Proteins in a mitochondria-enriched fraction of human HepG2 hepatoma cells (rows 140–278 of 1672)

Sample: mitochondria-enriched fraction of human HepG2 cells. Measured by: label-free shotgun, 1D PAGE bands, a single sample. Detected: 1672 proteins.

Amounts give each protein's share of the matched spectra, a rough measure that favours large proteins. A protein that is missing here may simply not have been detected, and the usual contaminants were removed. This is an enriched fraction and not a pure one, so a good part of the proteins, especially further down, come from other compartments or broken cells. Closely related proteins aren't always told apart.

* DECR1	0.14%
* SSR1	0.14%
* RPLP0	0.14%
* SDHA	0.14%
* CS	0.14%
* DDX3X	0.14%
* HNRNPU	0.14%
* FRAS1	0.14%
* AGRN	0.14%
* HADHB	0.14%
* PTBP1	0.13%
* CFL1	0.13%
* CDC42	0.13%
* COPA	0.13%
* AGMAT	0.13%
* TOMM70	0.13%
* HSD17B12	0.13%
* OPA1	0.13%
* HSDL2	0.13%
* DLAT	0.13%
* FLOT1	0.13%
* ITPR2	0.13%
* PKM	0.13%
* RAP1B	0.13%
* FLNC	0.13%
* SLC12A2	0.13%
* RPSA	0.13%
* EIF3A	0.13%
* ACAA2	0.13%
* ABCC1	0.13%
* RPS10	0.12%
* ACSS3	0.12%
* ACTN1	0.12%
* NT5E	0.12%
* COPB1	0.12%
* SUCLG2	0.12%
* JUP	0.12%
* LGALS3BP	0.12%
* CPNE1	0.12%
* HADH	0.12%
* ECI2	0.12%
* GBF1	0.12%
* ITGA1	0.12%
* MTTP	0.12%
* MMUT	0.12%
* UFL1	0.12%
* KRT8	0.12%
* NPC1	0.12%
* ATP5PO	0.12%
* TOMM40	0.12%
* RPL6	0.12%
* MAN2B1	0.12%
* MAN1A1	0.12%
* CLGN	0.12%
* PABPC1	0.12%
* SRPRA	0.12%
* ATP13A1	0.12%
* ICAM1	0.11%
* AARS2	0.11%
* GUSB	0.11%
* PDCD6IP	0.11%
* ALDH2	0.11%
* STXBP2	0.11%
* MYO6	0.11%
* MCCC2	0.11%
* GNAS	0.11%
* SURF4	0.11%
* SCARB2	0.11%
* IGF2BP1	0.11%
* RPS7	0.11%
* SEL1L	0.1%
* SLC38A2	0.1%
* SEC23A	0.1%
* IQGAP2	0.1%
* SEC63	0.1%
* MYO1C	0.1%
* PTPRF	0.1%
* AP2B1	0.1%
* PSAP	0.1%
* CNOT1	0.1%
* TCP1	0.1%
* DHX30	0.1%
* ECI1	0.1%
* AK2	0.1%
* G3BP1	0.099%
* NDUFS3	0.099%
* IPO5	0.099%
* ATP5F1C	0.099%
* DOP1B	0.099%
* ANXA11	0.096%
* PNPT1	0.096%
* DNAJC10	0.096%
* DARS2	0.096%
* PRDX5	0.096%
* STOM	0.096%
* VWA8	0.096%
* COPB2	0.096%
* YWHAZ	0.096%
* PCK2	0.096%
* ACAT1	0.093%
* MTCH2	0.093%
* SLC38A3	0.093%
* CYB5B	0.093%
* SEC24C	0.093%
* ASPH	0.093%
* RELN	0.093%
* PPL	0.093%
* ACAD9	0.093%
* ABCD3	0.09%
* DNM2	0.09%
* PLD3	0.09%
* GAA	0.09%
* TARS2	0.09%
* SEC24A	0.09%
* IQGAP1	0.09%
* ECE1	0.09%
* EPHX1	0.087%
* ATP6V1A	0.087%
* TTYH3	0.087%
* GGH	0.087%
* MTHFD1L	0.087%
* FAT1	0.087%
* UPF1	0.087%
* GBA1	0.087%
* SSBP1	0.087%
* ASAH1	0.087%
* GFM1	0.087%
* EEF1G	0.084%
* PMPCB	0.084%
* GDI2	0.084%
* SSR4	0.084%
* ANXA3	0.084%
* NIPSNAP1	0.084%
* AP3D1	0.084%
* VPS13A	0.084%
* SCFD1	0.084%
* HINT2	0.084%
* MYO1B	0.084%
* ACADM	0.081%